## ZMO1650 Beta-lactamase in Zymomonas mobilis

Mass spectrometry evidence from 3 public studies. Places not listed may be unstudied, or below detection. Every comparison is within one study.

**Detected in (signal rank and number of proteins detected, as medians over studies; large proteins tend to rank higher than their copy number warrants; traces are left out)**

* cultured cells [rank 960 of 1500 (2 studies, 950 to 960)]

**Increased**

* Zymomonas mobilis ZM4 cells grown in minimal medium with glucose vs Zymomonas mobilis ZM4 cells grown in rich medium with glucose; minimal vs rich medium, anaerobic, stationary phase: 1.7-fold (n=3)

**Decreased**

* Zymomonas mobilis ZM4 cultures grown anaerobically; 50% hydrolysate vs minimal medium: 1.7-fold (n=3)
* Zymomonas mobilis ZM4 cultures grown anaerobically; 100% hydrolysate vs minimal medium: 2-fold (n=3)